Polar metabolites and fatty acids in liver of middle-aged mice across feeding regimens

Middle-aged mice were kept for five months on repeating cycles of four days of very low calorie intake, given as either reduced standard chow or a fasting mimicking diet, followed by ten days of free access to chow. Ad libitum-fed controls were included, and some animals were also challenged with a high-fat diet. Livers were perfused, frozen and pulverized, and small polar and lipid metabolites were measured by gas chromatography–time-of-flight mass spectrometry. This page pools liver samples from all diets and feeding states.

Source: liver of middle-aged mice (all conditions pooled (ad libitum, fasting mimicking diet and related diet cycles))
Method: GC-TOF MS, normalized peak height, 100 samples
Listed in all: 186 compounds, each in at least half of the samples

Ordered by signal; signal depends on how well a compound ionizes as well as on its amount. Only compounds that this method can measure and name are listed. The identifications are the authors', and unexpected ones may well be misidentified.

1. Pyroglutamic acid
2. Cholesterol
3. Pyrophosphate
4. Stearic acid
5. Alanine
6. Phosphate
7. Urea
8. Lactic acid
9. Leucine
10. Glucose
11. Maltose
12. Glycine
13. Taurine
14. Glycerol
15. Mannose
16. Palmitic acid
17. Glutamic acid
18. Serine
19. Dehydroascorbic acid
20. Isoleucine
21. Nicotinamide
22. Aspartic acid
23. Glycerol 3-phosphate
24. Valine
25. Glutamine
26. myo-Inositol
27. 2,5-Dihydroxypyrazine
28. Tyrosine
29. Malic acid
30. Hydroxyproline
31. Fumaric acid
32. Inosine
33. Cellobiose
34. Ethanolamine
35. Glucose 1-phosphate
36. MG 18:1
37. Proline
38. Phosphoethanolamine
39. 3-Hydroxybutyric acid
40. Pelargonic acid
41. Butylamine
42. Pyruvic acid
43. Phenylalanine
44. Citric acid
45. Arachidonic acid
46. Lysine
47. Maltotriose
48. Glucose 6-phosphate
49. Hypoxanthine
50. AMP
51. Glutathione
52. Threonine
53. 2-Hydroxybutyric acid
54. Creatinine
55. Galacturonic acid
56. Arabinose
57. Myristoleic acid
58. Sorbitol
59. Aminomalonic acid
60. Ribose
61. Adenosine
62. Succinic acid
63. Itaconic acid
64. Methionine
65. UDP-glucuronic acid
66. Fructose 6-phosphate
67. Xanthine
68. Tryptophan
69. 2-Oxobutanoic acid
70. 1,5-Anhydroglucitol
71. alpha-Tocopherol
72. 2-Aminobutyric acid
73. Hydroxycarbamic acid
74. Lauric acid
75. UDP-N-acetylglucosamine
76. Oleic acid
77. Benzoic acid
78. Inositol 4-phosphate
79. Methionine sulfoxide
80. Heptadecanoic acid
81. N-Acetylhexosamine
82. beta-Alanine
83. Linolenic acid
84. Linoleic acid
85. Squalene
86. Xylitol
87. Uracil
88. Glycolic acid
89. Arachidic acid
90. MG 16:0
91. Asparagine
92. Citrulline
93. Threonic acid
94. Tagatose
95. Uridine
96. Myristic acid
97. Ribonic acid
98. Glucaric acid
99. MG 18:0
100. Glycerol 2-phosphate
101. Hexitol
102. Histidine
103. Adipic acid
104. Arabitol
105. Xylose
106. 3-Phosphoglyceric acid
107. Hexose 6-phosphate
108. Fructose
109. 2-Hydroxyglutaric acid
110. Levoglucosan
111. Inosine monophosphate
112. 6-Deoxyglucose
113. Hexuronic acid
114. Cystine
115. Xylonic acid
116. Behenic acid
117. Ribitol
118. N-Acetylglutamic acid
119. Lyxitol
120. Parabanic acid
121. Ascorbic acid
122. Fucose
123. Dihydrocholesterol
124. 2-Hydroxyvaleric acid
125. Thymine
126. CMP
127. beta-Sitosterol
128. Glyceric acid
129. Ribose 5-phosphate
130. 2-Aminoadipic acid
131. Palmitoleic acid
132. 5-Methoxytryptamine
133. Pseudouridine
134. Xylonolactone
135. Phosphoenolpyruvic acid
136. Cysteine
137. 3,6-Anhydrogalactose
138. Oxalic acid
139. 5'-Methylthioadenosine
140. Allantoic acid
141. Isothreonic acid
142. Hydroquinone
143. Ethanolamine phosphate
144. Guanosine
145. Glutaric acid
146. 2-Hydroxyhexanoic acid
147. 2-Ketoisocaproic acid
148. Pipecolic acid
149. Raffinose
150. 2-Oxoglutaric acid
151. Capric acid
152. Glycerol 3-galactoside
153. Putrescine
154. Quinolinic acid
155. Lactitol
156. Gluconic acid
157. N-Acetylaspartic acid
158. Xanthosine
159. Isomaltose
160. Guanine
161. Cholestenone
162. Galactonic acid
163. Indole-3-lactic acid
164. Galactose 6-phosphate
165. Octadecanol
166. Uric acid
167. Tartaric acid
168. Glycylproline
169. Pantothenic acid
170. Sucrose
171. 2-Deoxytetronic acid
172. Palatinitol
173. 4-Hydroxyphenylacetic acid
174. Isocitric acid
175. Homoserine
176. N-Acetylglycine
177. p-Tolyl glucuronide
178. N-Acetylmannosamine
179. Gondoic acid
180. Urocanic acid
181. Indoxyl sulfate
182. Malonic acid
183. Indole-3-acetic acid
184. 2,3-Dihydroxybutanoic acid
185. Aconitic acid
186. N-Acetyltryptophan

The top of the list fits hepatic metabolism, with urea, alanine, lactate, glucose and glycerol 3-phosphate, alongside cholesterol and long-chain fatty acids. Maltose and maltotriose likely come from glycogen breakdown. Pyroglutamic acid is partly formed from glutamine and glutamate during derivatization, so its high rank overstates its true level.